## SYNJ1 (Uncharacterized protein), Cavia porcellus

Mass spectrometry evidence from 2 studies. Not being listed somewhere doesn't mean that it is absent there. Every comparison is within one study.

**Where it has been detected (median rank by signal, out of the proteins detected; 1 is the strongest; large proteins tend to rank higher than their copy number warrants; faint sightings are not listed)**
  retina | #280 of 6600 (1 study)
  choroid | #2500 of 6700 (1 study)
  sclera | #4300 of 6100 (1 study)

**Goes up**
  aortic constriction plus isoproterenol heart failure vs sham control — left ventricle free wall of guinea pig hearts — 1.4× (n=4)